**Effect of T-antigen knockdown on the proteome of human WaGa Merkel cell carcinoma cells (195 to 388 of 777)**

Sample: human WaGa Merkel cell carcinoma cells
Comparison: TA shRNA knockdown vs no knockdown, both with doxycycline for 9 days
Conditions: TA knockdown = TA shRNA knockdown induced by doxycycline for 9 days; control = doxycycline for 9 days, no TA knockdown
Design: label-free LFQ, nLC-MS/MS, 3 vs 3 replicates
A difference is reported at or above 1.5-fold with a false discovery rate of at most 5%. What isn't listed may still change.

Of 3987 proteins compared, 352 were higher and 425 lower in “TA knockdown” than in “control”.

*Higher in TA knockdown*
{"Symbol": "CDH3", "Protein name": "Cadherin-3", "Fold change": "2.3-fold", "Replicates agreeing": "3/3"}
{"Symbol": "GDPD1", "Protein name": "Lysophospholipase D GDPD1", "Fold change": "2.3-fold", "Replicates agreeing": "3/3"}
{"Symbol": "SYN1", "Protein name": "Synapsin-1", "Fold change": "2.3-fold", "Replicates agreeing": "3/3"}
{"Symbol": "LETMD1", "Protein name": "LETM1 domain-containing protein 1", "Fold change": "2.3-fold", "Replicates agreeing": "3/3"}
{"Symbol": "FTH1", "Protein name": "Ferritin heavy chain", "Fold change": "2.3-fold", "Replicates agreeing": "3/3"}
{"Symbol": "SLC8A2", "Protein name": "Sodium/calcium exchanger 2", "Fold change": "2.3-fold", "Replicates agreeing": "3/3"}
{"Symbol": "NCSTN", "Protein name": "Nicastrin", "Fold change": "2.3-fold", "Replicates agreeing": "3/3"}
{"Symbol": "NCOA6", "Protein name": "Nuclear receptor coactivator 6", "Fold change": "2.3-fold", "Replicates agreeing": "2/2"}
{"Symbol": "PPT1", "Protein name": "Palmitoyl-protein thioesterase 1", "Fold change": "2.2-fold", "Replicates agreeing": "3/3"}
{"Symbol": "SIL1", "Protein name": "Nucleotide exchange factor SIL1", "Fold change": "2.2-fold", "Replicates agreeing": "3/3"}
{"Symbol": "ACP2", "Protein name": "Lysosomal acid phosphatase", "Fold change": "2.2-fold", "Replicates agreeing": "3/3"}
{"Symbol": "SNAP91", "Protein name": "Clathrin coat assembly protein AP180", "Fold change": "2.2-fold", "Replicates agreeing": "3/3"}
{"Symbol": "MECP2", "Protein name": "Methyl-CpG-binding protein 2", "Fold change": "2.2-fold", "Replicates agreeing": "3/3"}
{"Symbol": "SLC25A13", "Protein name": "Electrogenic aspartate/glutamate antiporter SLC25A13, mitochondrial", "Fold change": "2.2-fold", "Replicates agreeing": "3/3"}
{"Symbol": "PLBD2", "Protein name": "Putative phospholipase B-like 2", "Fold change": "2.2-fold", "Replicates agreeing": "3/3"}
{"Symbol": "CTSD", "Protein name": "Cathepsin D", "Fold change": "2.2-fold", "Replicates agreeing": "3/3"}
{"Symbol": "SMPD1", "Protein name": "Sphingomyelin phosphodiesterase", "Fold change": "2.2-fold", "Replicates agreeing": "3/3"}
{"Symbol": "APRT", "Protein name": "Adenine phosphoribosyltransferase", "Fold change": "2.2-fold", "Replicates agreeing": "3/3"}
{"Symbol": "UBXN6", "Protein name": "UBX domain-containing protein 6", "Fold change": "2.2-fold", "Replicates agreeing": "3/3"}
{"Symbol": "NDUFA12", "Protein name": "NADH dehydrogenase [ubiquinone] 1 alpha subcomplex subunit 12", "Fold change": "2.2-fold", "Replicates agreeing": "3/3"}
{"Symbol": "MAN2B1", "Protein name": "Lysosomal alpha-mannosidase", "Fold change": "2.2-fold", "Replicates agreeing": "3/3"}
{"Symbol": "CLTB", "Protein name": "Clathrin light chain B", "Fold change": "2.2-fold", "Replicates agreeing": "3/3"}
{"Symbol": "ACOT13", "Protein name": "Acyl-coenzyme A thioesterase 13", "Fold change": "2.2-fold", "Replicates agreeing": "3/3"}
{"Symbol": "FTL", "Protein name": "Ferritin light chain", "Fold change": "2.2-fold", "Replicates agreeing": "3/3"}
{"Symbol": "COX15", "Protein name": "Heme A synthase COX15", "Fold change": "2.1-fold", "Replicates agreeing": "3/3"}
{"Symbol": "ACSF2", "Protein name": "Medium-chain acyl-CoA ligase ACSF2, mitochondrial", "Fold change": "2.1-fold", "Replicates agreeing": "3/3"}
{"Symbol": "MECR", "Protein name": "Enoyl-[acyl-carrier-protein] reductase, mitochondrial", "Fold change": "2.1-fold", "Replicates agreeing": "3/3"}
{"Symbol": "TMEM201", "Protein name": "Transmembrane protein 201", "Fold change": "2.1-fold", "Replicates agreeing": "3/3"}
{"Symbol": "QSOX1", "Protein name": "Sulfhydryl oxidase 1", "Fold change": "2.1-fold", "Replicates agreeing": "3/3"}
{"Symbol": "GM2A", "Protein name": "Ganglioside GM2 activator", "Fold change": "2.1-fold", "Replicates agreeing": "3/3"}
{"Symbol": "SEMA3E", "Protein name": "Semaphorin-3E", "Fold change": "2.1-fold", "Replicates agreeing": "3/3"}
{"Symbol": "TAC3", "Protein name": "Tachykinin-3", "Fold change": "2.1-fold", "Replicates agreeing": "3/3"}
{"Symbol": "MRPS12", "Protein name": "Small ribosomal subunit protein uS12m", "Fold change": "2.1-fold", "Replicates agreeing": "3/3"}
{"Symbol": "TTC19", "Protein name": "Tetratricopeptide repeat protein 19, mitochondrial", "Fold change": "2.1-fold", "Replicates agreeing": "3/3"}
{"Symbol": "ENPP4", "Protein name": "Bis(5'-adenosyl)-triphosphatase ENPP4", "Fold change": "2.1-fold", "Replicates agreeing": "3/3"}
{"Symbol": "ATP2B4", "Protein name": "Plasma membrane calcium-transporting ATPase 4", "Fold change": "2.1-fold", "Replicates agreeing": "3/3"}
{"Symbol": "NRP1", "Protein name": "Neuropilin-1", "Fold change": "2.1-fold", "Replicates agreeing": "3/3"}
{"Symbol": "GSTK1", "Protein name": "Glutathione S-transferase kappa 1", "Fold change": "2.1-fold", "Replicates agreeing": "3/3"}
{"Symbol": "HTRA2", "Protein name": "Serine protease HTRA2, mitochondrial", "Fold change": "2-fold", "Replicates agreeing": "3/3"}
{"Symbol": "SLC25A12", "Protein name": "Electrogenic aspartate/glutamate antiporter SLC25A12, mitochondrial", "Fold change": "2-fold", "Replicates agreeing": "3/3"}
{"Symbol": "ARMC10", "Protein name": "Armadillo repeat-containing protein 10", "Fold change": "2-fold", "Replicates agreeing": "2/2"}
{"Symbol": "SLC25A22", "Protein name": "Mitochondrial glutamate carrier 1", "Fold change": "2-fold", "Replicates agreeing": "3/3"}
{"Symbol": "DHRS7B", "Protein name": "Dehydrogenase/reductase SDR family member 7B", "Fold change": "2-fold", "Replicates agreeing": "3/3"}
{"Symbol": "PWP2", "Protein name": "Periodic tryptophan protein 2 homolog", "Fold change": "2-fold", "Replicates agreeing": "2/2"}
{"Symbol": "GSTM2", "Protein name": "Glutathione S-transferase Mu 2", "Fold change": "2-fold", "Replicates agreeing": "3/3"}
{"Symbol": "TMEM63C", "Protein name": "Osmosensitive cation channel TMEM63C", "Fold change": "2-fold", "Replicates agreeing": "3/3"}
{"Symbol": "IGFBP2", "Protein name": "Insulin-like growth factor-binding protein 2", "Fold change": "2-fold", "Replicates agreeing": "3/3"}
{"Symbol": "ADSS1", "Protein name": "Adenylosuccinate synthetase isozyme 1", "Fold change": "2-fold", "Replicates agreeing": "3/3"}
{"Symbol": "GNAI1", "Protein name": "Guanine nucleotide-binding protein G(i) subunit alpha-1", "Fold change": "2-fold", "Replicates agreeing": "3/3"}
{"Symbol": "CLN5", "Protein name": "Bis(monoacylglycero)phosphate synthase CLN5", "Fold change": "2-fold", "Replicates agreeing": "3/3"}
{"Symbol": "CDK19/CDK8", "Protein name": "Cyclin-dependent kinase 19", "Fold change": "2-fold", "Replicates agreeing": "3/3"}
{"Symbol": "MAP2K3", "Protein name": "Dual specificity mitogen-activated protein kinase kinase 3", "Fold change": "2-fold", "Replicates agreeing": "3/3"}
{"Symbol": "HSPA12A", "Protein name": "Heat shock 70 kDa protein 12A", "Fold change": "2-fold", "Replicates agreeing": "3/3"}
{"Symbol": "FBLL1", "Protein name": "RNA 2'-O-methyltransferase FBLL1", "Fold change": "1.9-fold", "Replicates agreeing": "3/3"}
{"Symbol": "CACNA2D1", "Protein name": "Voltage-dependent calcium channel subunit alpha-2/delta-1", "Fold change": "1.9-fold", "Replicates agreeing": "3/3"}
{"Symbol": "ZNF512", "Protein name": "Zinc finger protein 512", "Fold change": "1.9-fold", "Replicates agreeing": "3/3"}
{"Symbol": "NME3", "Protein name": "Nucleoside diphosphate kinase 3", "Fold change": "1.9-fold", "Replicates agreeing": "3/3"}
{"Symbol": "NDUFA4", "Protein name": "Cytochrome c oxidase subunit NDUFA4", "Fold change": "1.9-fold", "Replicates agreeing": "3/3"}
{"Symbol": "MRPS24", "Protein name": "Small ribosomal subunit protein uS3m", "Fold change": "1.9-fold", "Replicates agreeing": "3/3"}
{"Symbol": "DPP7", "Protein name": "Dipeptidyl peptidase 2", "Fold change": "1.9-fold", "Replicates agreeing": "3/3"}
{"Symbol": "HEBP2", "Protein name": "Heme-binding protein 2", "Fold change": "1.9-fold", "Replicates agreeing": "3/3"}
{"Symbol": "RNF167", "Protein name": "E3 ubiquitin-protein ligase RNF167", "Fold change": "1.9-fold", "Replicates agreeing": "3/3"}
{"Symbol": "GNS", "Protein name": "N-acetylglucosamine-6-sulfatase", "Fold change": "1.9-fold", "Replicates agreeing": "3/3"}
{"Symbol": "MAVS", "Protein name": "Mitochondrial antiviral-signaling protein", "Fold change": "1.9-fold", "Replicates agreeing": "3/3"}
{"Symbol": "HPCAL1", "Protein name": "Hippocalcin-like protein 1", "Fold change": "1.9-fold", "Replicates agreeing": "3/3"}
{"Symbol": "BCL2L13", "Protein name": "Bcl-2-like protein 13", "Fold change": "1.9-fold", "Replicates agreeing": "3/3"}
{"Symbol": "CDC34", "Protein name": "Ubiquitin-conjugating enzyme E2 R1", "Fold change": "1.9-fold", "Replicates agreeing": "3/3"}
{"Symbol": "ACAD8", "Protein name": "Isobutyryl-CoA dehydrogenase, mitochondrial", "Fold change": "1.9-fold", "Replicates agreeing": "3/3"}
{"Symbol": "CCER2", "Protein name": "Coiled-coil domain-containing glutamate-rich protein 2", "Fold change": "1.9-fold", "Replicates agreeing": "3/3"}
{"Symbol": "RAB3D", "Protein name": "Ras-related protein Rab-3D", "Fold change": "1.9-fold", "Replicates agreeing": "3/3"}
{"Symbol": "PCYOX1L", "Protein name": "Prenylcysteine oxidase 1-like", "Fold change": "1.9-fold", "Replicates agreeing": "3/3"}
{"Symbol": "ABHD16A", "Protein name": "Phosphatidylserine lipase ABHD16A", "Fold change": "1.9-fold", "Replicates agreeing": "3/3"}
{"Symbol": "PITRM1", "Protein name": "Presequence protease, mitochondrial", "Fold change": "1.9-fold", "Replicates agreeing": "3/3"}
{"Symbol": "ATP6AP1", "Protein name": "V-type proton ATPase subunit S1", "Fold change": "1.9-fold", "Replicates agreeing": "3/3"}
{"Symbol": "SEC24D", "Protein name": "Protein transport protein Sec24D", "Fold change": "1.9-fold", "Replicates agreeing": "3/3"}
{"Symbol": "SLC25A52/SLC25A51", "Protein name": "Mitochondrial nicotinamide adenine dinucleotide transporter SLC25A52", "Fold change": "1.9-fold", "Replicates agreeing": "3/3"}
{"Symbol": "ACSF3", "Protein name": "Malonate--CoA ligase ACSF3, mitochondrial", "Fold change": "1.9-fold", "Replicates agreeing": "3/3"}
{"Symbol": "MANBA", "Protein name": "Beta-mannosidase", "Fold change": "1.9-fold", "Replicates agreeing": "3/3"}
{"Symbol": "PTMS", "Protein name": "Parathymosin", "Fold change": "1.9-fold", "Replicates agreeing": "3/3"}
{"Symbol": "GAA", "Protein name": "Lysosomal alpha-glucosidase", "Fold change": "1.9-fold", "Replicates agreeing": "3/3"}
{"Symbol": "EPHX1", "Protein name": "Epoxide hydrolase 1", "Fold change": "1.9-fold", "Replicates agreeing": "3/3"}
{"Symbol": "GNAO1", "Protein name": "Guanine nucleotide-binding protein G(o) subunit alpha", "Fold change": "1.9-fold", "Replicates agreeing": "3/3"}
{"Symbol": "STX6", "Protein name": "Syntaxin-6", "Fold change": "1.9-fold", "Replicates agreeing": "3/3"}
{"Symbol": "GDPGP1", "Protein name": "GDP-D-glucose phosphorylase 1", "Fold change": "1.9-fold", "Replicates agreeing": "3/3"}
{"Symbol": "MCF2L", "Protein name": "Guanine nucleotide exchange factor DBS", "Fold change": "1.9-fold", "Replicates agreeing": "2/2"}
{"Symbol": "ATAD1", "Protein name": "Outer mitochondrial transmembrane helix translocase", "Fold change": "1.9-fold", "Replicates agreeing": "3/3"}
{"Symbol": "LMNA", "Protein name": "Prelamin-A/C", "Fold change": "1.9-fold", "Replicates agreeing": "3/3"}
{"Symbol": "GDAP1", "Protein name": "Ganglioside-induced differentiation-associated protein 1", "Fold change": "1.9-fold", "Replicates agreeing": "3/3"}
{"Symbol": "NT5DC3", "Protein name": "5'-nucleotidase domain-containing protein 3", "Fold change": "1.9-fold", "Replicates agreeing": "3/3"}
{"Symbol": "IVD", "Protein name": "Isovaleryl-CoA dehydrogenase, mitochondrial", "Fold change": "1.8-fold", "Replicates agreeing": "3/3"}
{"Symbol": "SCFD2", "Protein name": "Sec1 family domain-containing protein 2", "Fold change": "1.8-fold", "Replicates agreeing": "3/3"}
{"Symbol": "FLYWCH2", "Protein name": "FLYWCH family member 2", "Fold change": "1.8-fold", "Replicates agreeing": "3/3"}
{"Symbol": "TMX2", "Protein name": "Thioredoxin-related transmembrane protein 2", "Fold change": "1.8-fold", "Replicates agreeing": "3/3"}

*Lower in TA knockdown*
{"Symbol": "TXNDC9", "Protein": "Thioredoxin domain-containing protein 9", "Fold change": "2.4-fold", "Replicates agreeing": "3/3"}
{"Symbol": "FLNA", "Protein": "Filamin-A", "Fold change": "2.4-fold", "Replicates agreeing": "3/3"}
{"Symbol": "DDB2", "Protein": "DNA damage-binding protein 2", "Fold change": "2.4-fold", "Replicates agreeing": "3/3"}
{"Symbol": "SLC1A5", "Protein": "Neutral amino acid transporter B(0)", "Fold change": "2.4-fold", "Replicates agreeing": "2/2"}
{"Symbol": "ACTN1", "Protein": "Alpha-actinin-1", "Fold change": "2.4-fold", "Replicates agreeing": "3/3"}
{"Symbol": "TUBB8", "Protein": "Tubulin beta-8 chain", "Fold change": "2.4-fold", "Replicates agreeing": "3/3"}
{"Symbol": "FABP5", "Protein": "Fatty acid-binding protein 5", "Fold change": "2.4-fold", "Replicates agreeing": "3/3"}
{"Symbol": "RIF1", "Protein": "Telomere-associated protein RIF1", "Fold change": "2.3-fold", "Replicates agreeing": "3/3"}
{"Symbol": "RBP7", "Protein": "Retinoid-binding protein 7", "Fold change": "2.3-fold", "Replicates agreeing": "3/3"}
{"Symbol": "SMG7", "Protein": "Nonsense-mediated mRNA decay factor SMG7", "Fold change": "2.3-fold", "Replicates agreeing": "2/2"}
{"Symbol": "FDFT1", "Protein": "Squalene synthase", "Fold change": "2.3-fold", "Replicates agreeing": "3/3"}
{"Symbol": "RFC2", "Protein": "Replication factor C subunit 2", "Fold change": "2.3-fold", "Replicates agreeing": "3/3"}
{"Symbol": "CDK2", "Protein": "Cyclin-dependent kinase 2", "Fold change": "2.3-fold", "Replicates agreeing": "3/3"}
{"Symbol": "PAICS", "Protein": "Bifunctional phosphoribosylaminoimidazole carboxylase/phosphoribosylaminoimidazole succinocarboxamide synthetase", "Fold change": "2.3-fold", "Replicates agreeing": "3/3"}
{"Symbol": "RAB39A", "Protein": "Ras-related protein Rab-39A", "Fold change": "2.3-fold", "Replicates agreeing": "2/2"}
{"Symbol": "UBR7", "Protein": "Putative E3 ubiquitin-protein ligase UBR7", "Fold change": "2.3-fold", "Replicates agreeing": "3/3"}
{"Symbol": "PLCG1", "Protein": "1-phosphatidylinositol 4,5-bisphosphate phosphodiesterase gamma-1", "Fold change": "2.3-fold", "Replicates agreeing": "3/3"}
{"Symbol": "STMN1", "Protein": "Stathmin", "Fold change": "2.3-fold", "Replicates agreeing": "3/3"}
{"Symbol": "HK2", "Protein": "Hexokinase-2", "Fold change": "2.2-fold", "Replicates agreeing": "3/3"}
{"Symbol": "ATG3", "Protein": "Ubiquitin-like-conjugating enzyme ATG3", "Fold change": "2.2-fold", "Replicates agreeing": "3/3"}
{"Symbol": "MVD", "Protein": "Diphosphomevalonate decarboxylase", "Fold change": "2.2-fold", "Replicates agreeing": "3/3"}
{"Symbol": "RFC3", "Protein": "Replication factor C subunit 3", "Fold change": "2.2-fold", "Replicates agreeing": "3/3"}
{"Symbol": "CASP2", "Protein": "Caspase-2", "Fold change": "2.2-fold", "Replicates agreeing": "3/3"}
{"Symbol": "MAZ", "Protein": "Myc-associated zinc finger protein", "Fold change": "2.2-fold", "Replicates agreeing": "3/3"}
{"Symbol": "TUBB", "Protein": "Tubulin beta chain", "Fold change": "2.2-fold", "Replicates agreeing": "3/3"}
{"Symbol": "TOP3A", "Protein": "DNA topoisomerase 3-alpha", "Fold change": "2.2-fold", "Replicates agreeing": "3/3"}
{"Symbol": "SYNE2", "Protein": "Nesprin-2", "Fold change": "2.2-fold", "Replicates agreeing": "3/3"}
{"Symbol": "MTHFD2", "Protein": "Bifunctional methylenetetrahydrofolate dehydrogenase/cyclohydrolase, mitochondrial", "Fold change": "2.2-fold", "Replicates agreeing": "3/3"}
{"Symbol": "MTHFD1", "Protein": "C-1-tetrahydrofolate synthase, cytoplasmic", "Fold change": "2.2-fold", "Replicates agreeing": "3/3"}
{"Symbol": "PKN1", "Protein": "Serine/threonine-protein kinase N1", "Fold change": "2.2-fold", "Replicates agreeing": "3/3"}
{"Symbol": "TSEN34", "Protein": "tRNA-splicing endonuclease subunit Sen34", "Fold change": "2.2-fold", "Replicates agreeing": "3/3"}
{"Symbol": "SORT1", "Protein": "Sortilin", "Fold change": "2.2-fold", "Replicates agreeing": "3/3"}
{"Symbol": "ESRP1", "Protein": "Epithelial splicing regulatory protein 1", "Fold change": "2.2-fold", "Replicates agreeing": "3/3"}
{"Symbol": "DBI", "Protein": "Acyl-CoA-binding protein", "Fold change": "2.1-fold", "Replicates agreeing": "3/3"}
{"Symbol": "CGGBP1", "Protein": "CGG triplet repeat-binding protein 1", "Fold change": "2.1-fold", "Replicates agreeing": "3/3"}
{"Symbol": "RBBP7", "Protein": "Histone-binding protein RBBP7", "Fold change": "2.1-fold", "Replicates agreeing": "3/3"}
{"Symbol": "HAUS5", "Protein": "HAUS augmin-like complex subunit 5", "Fold change": "2.1-fold", "Replicates agreeing": "3/3"}
{"Symbol": "SMARCAD1", "Protein": "SWI/SNF-related matrix-associated actin-dependent regulator of chromatin subfamily A containing DEAD/H box 1", "Fold change": "2.1-fold", "Replicates agreeing": "3/3"}
{"Symbol": "RFC4", "Protein": "Replication factor C subunit 4", "Fold change": "2.1-fold", "Replicates agreeing": "3/3"}
{"Symbol": "ARG2", "Protein": "Arginase-2, mitochondrial", "Fold change": "2.1-fold", "Replicates agreeing": "3/3"}
{"Symbol": "STXBP2", "Protein": "Syntaxin-binding protein 2", "Fold change": "2.1-fold", "Replicates agreeing": "2/2"}
{"Symbol": "ANKRD24", "Protein": "Ankyrin repeat domain-containing protein 24", "Fold change": "2.1-fold", "Replicates agreeing": "3/3"}
{"Symbol": "CBX2", "Protein": "Chromobox protein homolog 2", "Fold change": "2.1-fold", "Replicates agreeing": "3/3"}
{"Symbol": "PHYHIPL", "Protein": "Phytanoyl-CoA hydroxylase-interacting protein-like", "Fold change": "2.1-fold", "Replicates agreeing": "3/3"}
{"Symbol": "GOLIM4", "Protein": "Golgi integral membrane protein 4", "Fold change": "2.1-fold", "Replicates agreeing": "3/3"}
{"Symbol": "ADD2", "Protein": "Beta-adducin", "Fold change": "2.1-fold", "Replicates agreeing": "2/2"}
{"Symbol": "PMS1", "Protein": "PMS1 protein homolog 1", "Fold change": "2.1-fold", "Replicates agreeing": "2/2"}
{"Symbol": "PPM1E", "Protein": "Protein phosphatase 1E", "Fold change": "2.1-fold", "Replicates agreeing": "3/3"}
{"Symbol": "UAP1", "Protein": "UDP-N-acetylhexosamine pyrophosphorylase", "Fold change": "2.1-fold", "Replicates agreeing": "2/2"}
{"Symbol": "PRPS2", "Protein": "Ribose-phosphate pyrophosphokinase 2", "Fold change": "2.1-fold", "Replicates agreeing": "3/3"}
{"Symbol": "CBS", "Protein": "Cystathionine beta-synthase", "Fold change": "2-fold", "Replicates agreeing": "3/3"}
{"Symbol": "MYO19", "Protein": "Unconventional myosin-XIX", "Fold change": "2-fold", "Replicates agreeing": "3/3"}
{"Symbol": "ECHDC1", "Protein": "Ethylmalonyl-CoA decarboxylase", "Fold change": "2-fold", "Replicates agreeing": "3/3"}
{"Symbol": "ASNS", "Protein": "Asparagine synthetase [glutamine-hydrolyzing]", "Fold change": "2-fold", "Replicates agreeing": "3/3"}
{"Symbol": "PM20D2", "Protein": "Xaa-Arg dipeptidase", "Fold change": "2-fold", "Replicates agreeing": "3/3"}
{"Symbol": "NUDT1", "Protein": "Oxidized purine nucleoside triphosphate hydrolase", "Fold change": "2-fold", "Replicates agreeing": "3/3"}
{"Symbol": "PKP2", "Protein": "Plakophilin-2", "Fold change": "2-fold", "Replicates agreeing": "3/3"}
{"Symbol": "RHEB", "Protein": "GTP-binding protein Rheb", "Fold change": "2-fold", "Replicates agreeing": "3/3"}
{"Symbol": "EBF1/EBF3", "Protein": "Transcription factor COE1", "Fold change": "2-fold", "Replicates agreeing": "3/3"}
{"Symbol": "MCM5", "Protein": "DNA replication licensing factor MCM5", "Fold change": "2-fold", "Replicates agreeing": "3/3"}
{"Symbol": "SEPTIN9", "Protein": "Septin-9", "Fold change": "2-fold", "Replicates agreeing": "3/3"}
{"Symbol": "NSL1", "Protein": "Kinetochore-associated protein NSL1 homolog", "Fold change": "2-fold", "Replicates agreeing": "2/2"}
{"Symbol": "ELOVL5", "Protein": "Very long chain fatty acid elongase 5", "Fold change": "2-fold", "Replicates agreeing": "3/3"}
{"Symbol": "FASN", "Protein": "Fatty acid synthase", "Fold change": "2-fold", "Replicates agreeing": "3/3"}
{"Symbol": "CORO2A", "Protein": "Coronin-2A", "Fold change": "2-fold", "Replicates agreeing": "3/3"}
{"Symbol": "ELAVL3", "Protein": "ELAV-like protein 3", "Fold change": "2-fold", "Replicates agreeing": "3/3"}
{"Symbol": "PSMG4", "Protein": "Proteasome assembly chaperone 4", "Fold change": "2-fold", "Replicates agreeing": "3/3"}
{"Symbol": "TUBB4B/TUBB4A", "Protein": "Tubulin beta-4B chain", "Fold change": "2-fold", "Replicates agreeing": "3/3"}
{"Symbol": "RAP1A", "Protein": "Ras-related protein Rap-1A", "Fold change": "2-fold", "Replicates agreeing": "3/3"}
{"Symbol": "DNM1", "Protein": "Dynamin-1", "Fold change": "2-fold", "Replicates agreeing": "3/3"}
{"Symbol": "SCML2", "Protein": "Sex comb on midleg-like protein 2", "Fold change": "2-fold", "Replicates agreeing": "3/3"}
{"Symbol": "ADD1", "Protein": "Alpha-adducin", "Fold change": "1.9-fold", "Replicates agreeing": "3/3"}
{"Symbol": "PRPSAP1", "Protein": "Phosphoribosyl pyrophosphate synthase-associated protein 1", "Fold change": "1.9-fold", "Replicates agreeing": "2/2"}
{"Symbol": "IQGAP1", "Protein": "Ras GTPase-activating-like protein IQGAP1", "Fold change": "1.9-fold", "Replicates agreeing": "3/3"}
{"Symbol": "LARP4", "Protein": "La-related protein 4", "Fold change": "1.9-fold", "Replicates agreeing": "3/3"}
{"Symbol": "LRRFIP1", "Protein": "Leucine-rich repeat flightless-interacting protein 1", "Fold change": "1.9-fold", "Replicates agreeing": "3/3"}
{"Symbol": "INF2", "Protein": "Inverted formin-2", "Fold change": "1.9-fold", "Replicates agreeing": "3/3"}
{"Symbol": "LDLRAP1", "Protein": "Low density lipoprotein receptor adapter protein 1", "Fold change": "1.9-fold", "Replicates agreeing": "2/2"}
{"Symbol": "MSH6", "Protein": "DNA mismatch repair protein Msh6", "Fold change": "1.9-fold", "Replicates agreeing": "3/3"}
{"Symbol": "PRKAG1", "Protein": "5'-AMP-activated protein kinase subunit gamma-1", "Fold change": "1.9-fold", "Replicates agreeing": "2/2"}
{"Symbol": "UBE3A", "Protein": "Ubiquitin-protein ligase E3A", "Fold change": "1.9-fold", "Replicates agreeing": "3/3"}
{"Symbol": "MCMBP", "Protein": "Mini-chromosome maintenance complex-binding protein", "Fold change": "1.9-fold", "Replicates agreeing": "3/3"}
{"Symbol": "MCM6", "Protein": "DNA replication licensing factor MCM6", "Fold change": "1.9-fold", "Replicates agreeing": "3/3"}
{"Symbol": "PDXDC1", "Protein": "Pyridoxal-dependent decarboxylase domain-containing protein 1", "Fold change": "1.9-fold", "Replicates agreeing": "3/3"}
{"Symbol": "NFIC", "Protein": "Nuclear factor 1 C-type", "Fold change": "1.9-fold", "Replicates agreeing": "3/3"}
{"Symbol": "DDAH2", "Protein": "Putative hydrolase DDAH2", "Fold change": "1.9-fold", "Replicates agreeing": "3/3"}
{"Symbol": "ANAPC7", "Protein": "Anaphase-promoting complex subunit 7", "Fold change": "1.9-fold", "Replicates agreeing": "3/3"}
{"Symbol": "IPO5", "Protein": "Importin-5", "Fold change": "1.9-fold", "Replicates agreeing": "3/3"}
{"Symbol": "DDX3Y", "Protein": "ATP-dependent RNA helicase DDX3Y", "Fold change": "1.9-fold", "Replicates agreeing": "3/3"}
{"Symbol": "NUCB2", "Protein": "Nucleobindin-2", "Fold change": "1.9-fold", "Replicates agreeing": "3/3"}
{"Symbol": "BTF3", "Protein": "Transcription factor BTF3", "Fold change": "1.9-fold", "Replicates agreeing": "3/3"}
{"Symbol": "MCM2", "Protein": "DNA replication licensing factor MCM2", "Fold change": "1.9-fold", "Replicates agreeing": "3/3"}
{"Symbol": "MCM7", "Protein": "DNA replication licensing factor MCM7", "Fold change": "1.8-fold", "Replicates agreeing": "3/3"}

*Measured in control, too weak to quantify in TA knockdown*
{"Symbol": "TIPIN", "Protein": "TIMELESS-interacting protein", "Replicates detected": "3/3"}
{"Symbol": "PAWR", "Protein": "PRKC apoptosis WT1 regulator protein", "Replicates detected": "3/3"}
{"Symbol": "UNK", "Protein": "RING finger protein unkempt homolog", "Replicates detected": "3/3"}
{"Symbol": "BORCS6", "Protein": "BLOC-1-related complex subunit 6", "Replicates detected": "3/3"}
{"Symbol": "TTK", "Protein": "Dual specificity protein kinase TTK", "Replicates detected": "3/3"}
{"Symbol": "CENPT", "Protein": "Centromere protein T", "Replicates detected": "3/3"}
{"Symbol": "CXCR4", "Protein": "C-X-C chemokine receptor type 4", "Replicates detected": "3/3"}
{"Symbol": "NSD3", "Protein": "Histone-lysine N-methyltransferase NSD3", "Replicates detected": "3/3"}